**Immunity-related GTPase family M protein (Irgm) in Rattus norvegicus**

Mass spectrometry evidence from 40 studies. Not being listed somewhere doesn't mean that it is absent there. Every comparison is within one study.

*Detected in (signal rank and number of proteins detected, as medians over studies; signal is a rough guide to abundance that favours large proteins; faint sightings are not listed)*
- NR8383 macrophages — no. 730 of 1300 (1 study)
- liver — no. 1200 of 3500 (10 studies, middle half 970 to 1500)
- NR8383 cells — no. 1300 of 3700 (2 studies, 820 to 1900)
- hippocampus — no. 2400 of 8900 (2 studies, 230 to 4700)
- biotube graft — no. 1000 of 1600 (1 study)
- primary hepatocytes — no. 1300 of 2200 (1 study)
- spleen — no. 1500 of 2600 (1 study)
- atrial cardiomyocytes — no. 2000 of 4400 (1 study)
- cardiomyocytes — no. 2300 of 5500 (1 study)
- glomerulus — no. 2500 of 6200 (1 study)
- lung — no. 2400 of 5100 (3 studies, 1500 to 4500)
- heart left ventricle — no. 2000 of 3400 (1 study)
- cultured neuronal cells — no. 2800 of 6300 (1 study)
- thymus — no. 2500 of 3800 (1 study)
- spinal cord — no. 3100 of 5500 (4 studies, 850 to 4000)
- prostate — no. 2700 of 3900 (1 study)
- heart — no. 3400 of 5700 (2 studies, 3200 to 3500)
- neurointermediate lobe of pituitary — no. 3800 of 7400 (2 studies, 3100 to 4500)
- bone marrow mesenchymal stromal cells — no. 3900 of 7300 (1 study)
- trigeminal ganglion — no. 3200 of 4800 (1 study)
- INS-1E cells — no. 5400 of 10000 (1 study)

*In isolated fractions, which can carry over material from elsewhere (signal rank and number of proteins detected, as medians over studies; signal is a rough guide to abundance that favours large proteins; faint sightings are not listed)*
- liver, microsomes — no. 1300 of 5400 (1 study)

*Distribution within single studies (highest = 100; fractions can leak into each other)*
- fractions of INS-1E cells: membranes 100, nucleus 46, whole 43, cytoplasm 3

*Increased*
- NHE6 knockout vs wild type — hippocampus of young (1.5-month-old) male rats — 1.4-fold (n=7)
- NHE6 knockout vs wild type — hippocampus of 8.5-month-old male rats — 1.6-fold (n=7)
- Tbx18 transduction vs GFP transduction — neonatal rat ventricular myocytes in culture — 2.3-fold (n=5)

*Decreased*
- ZSF1 obese HFpEF vs WKY control — liver of rats — 1.5-fold (n=5)

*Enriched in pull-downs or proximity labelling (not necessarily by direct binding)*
- UV crosslinking vs no UV, after pacSph labelling — streptavidin pull-downs of pacSph-labelled sphingolipid-protein complexes from Sgpl1-knockout rat Ins1E cells — 4.3-fold (n=4, technical repeats)

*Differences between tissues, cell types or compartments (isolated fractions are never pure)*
- cytoplasm vs total lysate — Rattus norvegicus INS-1E cells — 11-fold lower (n=3)
- membrane fraction vs total lysate — Rattus norvegicus INS-1E cells — 1.8-fold higher (n=3)
- kidney vs lung — Rattus norvegicus — 6.6-fold lower (n=8, technical repeats)
- tubules vs glomeruli, after ex vivo perifusion — Rattus norvegicus — 6.8-fold lower (n=3)
- lung vs kidney — Rattus norvegicus — 3.7-fold higher (n=4)